## Gallus gallus OSTF1 Osteoclast-stimulating factor 1 [Q5ZJJ9]

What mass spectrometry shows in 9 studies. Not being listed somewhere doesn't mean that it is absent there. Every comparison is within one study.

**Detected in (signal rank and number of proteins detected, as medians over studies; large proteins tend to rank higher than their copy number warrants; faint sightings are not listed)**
• DT40 cells [no. 1100 of 5100 (2 studies, 1000 to 1200)]
• chondrogenic micromass culture [no. 1300 of 5900 (1 study)]
• embryonic fibroblasts [no. 850 of 2300 (1 study)]
• upper beak epithelium [no. 770 of 1500 (1 study)]
• liver [no. 1500 of 5300 (1 study)]
• egg tooth [no. 880 of 1400 (1 study)]
• midbrain [no. 2300 of 5800 (1 study)]
• bursa of Fabricius (Gallus gallus with Reticuloendotheliosis virus) [no. 2700 of 5600 (1 study)]
• brain [no. 3100 of 6300 (1 study)]

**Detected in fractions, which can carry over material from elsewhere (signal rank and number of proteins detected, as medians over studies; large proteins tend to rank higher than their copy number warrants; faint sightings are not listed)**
• DT40 cells, chromatin [no. 1000 of 4200 (1 study)]

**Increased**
• day 15 vs day 1 of chondrogenic culture [chondrogenic micromass cultures from chicken embryonic limb bud chondroprogenitor cells]: 2.9-fold (n=3)
• day 6 vs day 1 of chondrogenic culture [chondrogenic micromass cultures from chicken embryonic limb bud chondroprogenitor cells]: 2.2-fold (n=3)